Mus musculus Arel1 Apoptosis-resistant E3 ubiquitin protein ligase 1 [Q8CHG5]

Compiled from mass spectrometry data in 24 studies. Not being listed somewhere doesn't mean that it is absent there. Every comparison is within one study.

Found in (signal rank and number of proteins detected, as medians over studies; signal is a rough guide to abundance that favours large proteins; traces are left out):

- small intestine [no. 1900 of 5200 (1 study)]
- mini-oocytes [no. 3700 of 6000 (1 study)]
- striatum [no. 4600 of 8800 (1 study)]
- CD8+ T cells [no. 4300 of 7700 (1 study)]
- bone marrow [no. 4300 of 7600 (2 studies, 3900 to 4800)]
- MIN6 cells [no. 4500 of 8300 (1 study)]
- gonadal adipose tissue [no. 4000 of 6400 (1 study)]
- B cells [no. 4600 of 7500 (1 study)]
- spleen [no. 5100 of 7800 (2 studies, 4600 to 5700)]
- primary neurons [no. 5600 of 9200 (1 study)]
- brain [no. 5800 of 9400 (3 studies, 4300 to 6200)]
- hippocampus [no. 5500 of 8400 (1 study)]
- cerebral cortex [no. 6000 of 8600 (1 study)]
- lung [no. 6600 of 9700 (1 study)]
- liver [no. 7100 of 11000 (1 study)]

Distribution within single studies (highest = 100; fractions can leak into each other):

- small intestine 100, bone marrow 50, spleen 47, gonadal adipose tissue 43, down to subcutaneous white adipose tissue 35

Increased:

- LPS (10 ng/ml, 24 h) vs untreated, in bone marrow-derived macrophages differentiated in vitro with M-CSF from C57BL/6J mice: 1.7× (n=4)
- 50 nM rapamycin (40 h) vs DMSO in control cells, in mouse EPP2 pancreatic cancer cells with doxycycline-induced Cas9: 1.8× (n=5)
- Ctu1 knockout vs control, both with 50 nM rapamycin, in mouse EPP2 pancreatic cancer cells with doxycycline-induced Cas9: 1.5× (n=5)
- 50 nM rapamycin (40 h) vs DMSO in Ctu1 knockout cells, in mouse EPP2 pancreatic cancer cells with doxycycline-induced Cas9: 1.8× (n=5)
- 50 nM rapamycin (40 h) vs DMSO in Elp3 knockout cells, in mouse EPP2 pancreatic cancer cells with doxycycline-induced Cas9: 1.9× (n=5)
- hepatocyte-specific Atg7 knockout vs control, in cytoplasmic fraction of livers from 3-month-old C57BL/6 mice: 5.3×
- early diplotene vs late pachytene spermatocytes, in sorted male germ cells from mouse testis: 1.7× (n=3)

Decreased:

- LPS + IL-4 stimulation vs naive, in primary B cells from mouse lymph nodes, activated in culture: 8.9× (n=3)
- activated vs naive, in primary B cells from mouse lymph nodes: quantified only in Naive (n=3)
- TLR9 ligand added vs none, in Rock1 knockout B cells stimulated with anti-IgM and anti-CD40, in splenic CD23+ B cells from mice, purified and stimulated in vitro: 1.3× (n=4)
- anti-IgM + anti-CD40 (40 h) vs naive, in B cells purified from lymph nodes of adult C57BL/6 mice: 2.9× (n=3)

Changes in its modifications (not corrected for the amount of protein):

- S327 phosphorylation (Q8CHG5): BCNU and auranofin (2 h) vs untreated, both stimulated with insulin, in 3T3-L1 adipocytes differentiated in culture from fibroblasts: 2.2× higher (n=4)
- S337 phosphorylation (Q8CHG5): insulin (100 nM, 10 min) vs no insulin, in control cells, in mouse 3T3-L1 adipocytes differentiated in culture: 1.8× lower (n=6)
- S337 phosphorylation (Q8CHG5): dexamethasone vs untreated, both insulin-stimulated, in mouse 3T3-L1 adipocytes differentiated in culture: 3.7× lower (n=4)
- S337 phosphorylation (Q8CHG5): dexamethasone vs untreated, both unstimulated, in mouse 3T3-L1 adipocytes differentiated in culture: 5.2× lower (n=4)
- S337 phosphorylation (Q8CHG5): ruxolitinib and EPO vs EPO alone, wild-type JAK2, in mouse Ba/F3 pro-B cells expressing JAK2: 1.8× higher (n=4)
- S337 phosphorylation (Q8CHG5): Ybx1 shRNA knockdown vs non-targeting shRNA, in mouse Ba/F3 pro-B cells expressing JAK2 V617F: quantified only in Ybx1 knockdown (n=4)
- S337 phosphorylation (Q8CHG5): quizartinib (24 h) vs untreated, in mouse Ba/F3 cells expressing FLT3-ITD with the insertion in the juxtamembrane domain: 1.6× higher (n=4)
- S339 phosphorylation (Q8CHG5): insulin (100 nM, 10 min) vs no insulin, in control cells, in mouse 3T3-L1 adipocytes differentiated in culture: 2.8× lower (n=6)
- T343 phosphorylation (Q8CHG5): TrkC D240A;D242A knock-in vs wild type, in cortex of 4-6 week-old mice: 1.4× lower (n=4)